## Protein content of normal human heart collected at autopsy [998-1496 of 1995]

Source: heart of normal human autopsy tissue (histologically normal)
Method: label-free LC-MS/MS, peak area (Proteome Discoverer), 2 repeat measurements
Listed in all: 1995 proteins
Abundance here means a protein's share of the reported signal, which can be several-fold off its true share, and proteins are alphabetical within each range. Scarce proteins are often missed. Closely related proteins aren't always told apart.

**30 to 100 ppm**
ABCA2; ACTR1B; ANKRD2; ANP32A; ANP32B; APOC3; AQP1; ARHGAP1; ARPC5L; ART3; BCAP31; BCL2L13; C11orf54; C8orf82; CBR4; CCT5; CFH.
CHP1; CKAP4; CLIC4; CREG1; DNAJC11; DNM3; EPHX2; FAM78A; FDPS; FLOT1; FLOT2; GSS; GSTK1; HDHD2; HIGD2A; HLA-A; HNRNPF.
LAMA5; LDHAL6B; LRPPRC; MMUT; MT-ND5; NADK2; NDUFB6; NEXN; NUCB2; OXSM; PACSIN3; PDCD6IP; PFDN5; PITPNA; PLG; POFUT1; PSMB7.
PSMD12; PSMD6; PSMD7; PTGR1; PYURF; RPL24; RPL27; RPL5; RPN2; RYR1; SFXN1; SRCIN1; SRSF7; SURF4; TFAM; THBS3; TMEM65.
TMX4; TOMM70; TUT7; TXLNB; TXNL1; VAPA; VBP1.

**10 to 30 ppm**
ABHD11; ABI3BP; ACTR1A; ACTR3B; ADD1; ADSL; AFM; AGRN.
AIMP2; AKR1A1; ALDH3A2; ALYREF; AMBP; ANK2; ANK3; ANKRD1.
ANKRD29; ANXA4; AP2A1; AP2A2; APEX1; APMAP; APOD; APOE.
APRT; ARHGDIB; ARHGEF40; ARMT1; ARPC2; ARPC4; ASMTL; ASPH.
ATAD1; ATIC; ATP2B4; ATP5IF1; ATP6V1B1; ATP6V1B2; ATPAF2; BLVRA.
BOLA2; BPGM; BROX; BST2; BTF3; C5; C7; CALD1.
CAND1; CAP2; CAPZB; CAVIN4; CCDC141; CCDC90B; CDC37; CENPF.
CHKB; CILP; CISD2; CKAP5; CLEC3B; CLIC1; CLIC6; CLYBL.
COBL; COMT; COPB2; COPS5; COPS6; COPS7A; COPS8; CORO7.
CPPED1; CPT1A; CPVL; CRK; CTNNA2; CTSL; CUL4A; CZIB.
D2HGDH; DCTN1; DCTN2; DDAH2; DDOST; DDX39A; DDX39B; DDX3X.
DHX9; DNAJB4; DNM1L; DNPEP; DPP3; DPP7; DPYS; DSC2.
DYNC1I2; DYRK4; ECHDC1; EHD1; EHD3; EIF2S3; EIF3A; EIF3J.
EIF4B; EIF6; EMILIN1; EMILIN2; EPRS1; ERAP1; ERO1A; ERP44.
ESYT1; ETHE1; EXOG; FAU; FBLN1; FBLN2; FBLN5; FHIT.
FSCN1; FUBP1; GAA; GALM; GARNL3; GART; GJA1; GK.
GK3; GPC1; GPD2; GPS1; GSTT1; GSTT2B; H1-10; H6PD.
HDHD3; HEBP1; HEXB; HHATL; HIP1; HLA-C; HMGB1; HMGB2.
HNRNPA1; HNRNPA3; HNRNPDL; HNRNPM; HPRT1; HRAS; HRG; HSD17B10.
HSPA12A; HSPB8; HTRA2; HUWE1; IARS2; IGHV3-7; IGHV3-74; IGKV3-20.
IGKV3D-20; ILF2; IPO5; IPO7; IQGAP1; ISCU; ISYNA1; ITPRIP.
JPH2; KCTD12; KCTD16; KCTD8; KHSRP; KIF5A; KIF5B; KIF5C.
KIT; KTN1; LACTB2; LAMA1; LAMC3; LAMTOR1; LAMTOR3; LBP.
LGMN; LIMS1; LIMS2; LMAN2; LNPEP; LONP1; LPL; LPP.
LSM2; LSM3; LYPLAL1; M6PR; MACF1; MAN2C1; MAP3K20; MAPK1.
MAPK3; MAPRE2; MARCKS; MAT2B; MATR3; ME1; MECR; MEMO1.
MFN2; MIX23; MLEC; MLIP; MMRN2; MOGS; MPC1; MRPL12.
MRPL13; MRPL44; MRPS27; MRPS9; MTARC2; MTCH1; MTCL1; MTHFD1.
MTPN; MVP; MYDGF; MYLK3; MYOF; MYPN; NAE1; NAGK.
NAP1L1; NAP1L4; NAPA; NAPRT; NDUFAF4; NFS1; NFU1; NHLRC2.
NME3; NPM1; NRAS; NSFL1C; NUP107; OPA3; OTUB1; PA2G4.
PALLD; PALMD; PARP1; PARVA; PARVB; PDCD5; PDCD6; PDE1C.
PDGFRA; PDGFRB; PDIA4; PDK2; PDK4; PDXK; PFDN4; PFDN6.
PGAM5; PGLS; PGM2; PITPNB; PITPNM2; PLCL1; PLIN3; PLPBP.
PLS1; PLS3; PMPCA; PNP; PODXL; PON1; PPIE; PPP5C.
PRKCSH; PRPSAP1; PRPSAP2; PRSS3; PRXL2A; PSMB10; PSMC1; PSMC2.
PSMC3; PSMC4; PSMC5; PSMD1; PSMD11; PSMD13; PSMD14; PSMD3.
PSME2; PSME3; PTGFRN; PTGR2; PTPN11; QNG1; RAB11B; RAB18.
RAB5B; RAB5C; RABGGTA; RALA; RARS1; RBMX; RBMXL1; RDH13.
RDH14; REXO2; RHOT1; ROCK1; ROCK2; RPA3; RPE; RPL13A.
RPL17; RPL18A; RPL21; RPL31; RPL34; RPL36; RPL38; RPL3L.
RPL9; RPS15A; RPS18; RPS19; RPS23; RPS24; RRAS; RRP1.
RSU1; RTCB; RTN4IP1; RTRAF; RUVBL1; RYR3; S100A10; S100A13.
SAR1A; SAR1B; SCARB2; SCPEP1; SCRN2; SDCBP; SDR39U1; SEPTIN11.
SEPTIN9; SERPINA6; SERPINC1; SERPIND1; SERPINF1; SERPING1; SERPINH1; SET.
SF3B3; SGCG; SGTA; SH3BGRL; SIAE; SIRT5; SLC25A10; SLC2A4.
SLC39A14; SNRPB; SNRPD3; SNRPGP15; SPATA20; SPOCD1; SPRYD4; SQOR.
SUN2; SYNJ2BP; SYNPO2; SYPL1; TAGLN2; TARS1; TATDN1; TCAP.
TCP1; THBS4; TIMM44; TIMM8B; TIMM9; TMED7; TMEM245; TMOD3.
TMPO; TMT1A; TMX2; TNNI1; TNS1; TNS2; TNS3; TNXB.
TOM1L2; TPP2; TPSAB1; TSN; TSSK4; TUBAL3; TWF2; TXN2.
UBA3; UBE2R2; UFD1; UGGT1; UGT2A1; UNC45B; UQCC1; UQCC2.
USP14; VGF; VLDLR; VPS35; VWA1; VWF; XRCC5; XRCC6.